**CIDD-0150612 versus vehicle: liver phosphorylation sites in insulin-challenged high-fat-fed mice**

Mice on a high-fat diet were given either the PKC epsilon inhibitor CIDD-0150612 or vehicle for the final two weeks of feeding. They were then challenged with insulin, and liver phosphopeptides were enriched and measured. The compound was developed from the ROCK inhibitor Y-27632 and may retain some ROCK1 activity. Differences can therefore reflect PKC epsilon inhibition, off-target effects, or the reduced fat mass of treated mice.

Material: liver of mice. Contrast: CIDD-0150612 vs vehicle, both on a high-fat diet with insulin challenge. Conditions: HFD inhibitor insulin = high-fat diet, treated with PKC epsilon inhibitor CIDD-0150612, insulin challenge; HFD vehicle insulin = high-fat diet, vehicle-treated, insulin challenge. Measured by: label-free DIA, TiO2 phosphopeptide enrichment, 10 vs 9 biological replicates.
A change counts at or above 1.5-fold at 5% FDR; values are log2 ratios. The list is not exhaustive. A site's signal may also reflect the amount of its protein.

Of 14654 phosphorylation sites tested, 11 were higher and 7 lower in “HFD inhibitor insulin” than in “HFD vehicle insulin”.

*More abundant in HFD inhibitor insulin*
Symbol,Residue,Protein id,Protein,Log2 fold change
Cdh11,S714,P55288,Cadherin-11,+1.5
Tacc2,S138 and/or S139 and/or S141,Q9JJG0,"Transforming, acidic coiled-coil containing protein 2",+1.4
Gm7694,S221,J3QNH8,Predicted gene 7694,+1.2
Nab2,S479,Q61127,NGFI-A-binding protein 2,+1.1
Tacc2,S419,Q9JJG0,"Transforming, acidic coiled-coil containing protein 2",+1.1
Nos1ap,S367 and/or S370,Q9D3A8,Carboxyl-terminal PDZ ligand of neuronal nitric oxide synthase protein,+1.0
Serping1,S41,P97290,Plasma protease C1 inhibitor,+0.9
Sdf4,T192,Q61112,45 kDa calcium-binding protein,+0.9
Pbxip1,S142,Q3TVI8,Pre B cell leukemia transcription factor interacting protein 1,+0.9
Tacc2,S514,Q9JJG0,"Transforming, acidic coiled-coil containing protein 2",+0.7
Tacc2,S510,Q9JJG0,"Transforming, acidic coiled-coil containing protein 2",+0.7

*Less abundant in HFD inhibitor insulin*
Symbol,Residue,Protein id,Protein,Log2 fold change
Slco2b1,S312,Q8BXB6,Solute carrier organic anion transporter family member,-2.8
Abcg2,S13,Q7TMS5,ATP binding cassette subfamily G member 2 (Junior blood group),-1.1
Slirp,T104,Q9D8T7,SRA stem-loop interacting RNA binding protein,-1.0
Acsl1,S621,P41216,Long-chain-fatty-acid--CoA ligase,-0.8
Ddah1,S33,Q9CWS0,"N(G),N(G)-dimethylarginine dimethylaminohydrolase 1",-0.7
Ppp2r5a,S41,Q6PD03,Serine/threonine-protein phosphatase 2A 56 kDa regulatory subunit alpha isoform,-0.6
Ppp2r5a,S42,Q6PD03,Serine/threonine-protein phosphatase 2A 56 kDa regulatory subunit alpha isoform,-0.6

A small number of sites differ between the two groups. Four phosphosites on the centrosomal protein Tacc2 are raised, while phosphorylation of the hepatic uptake transporter Slco2b1 at S312 falls about sevenfold. Because the inhibitor is not fully selective, these changes cannot be assigned to PKC epsilon alone.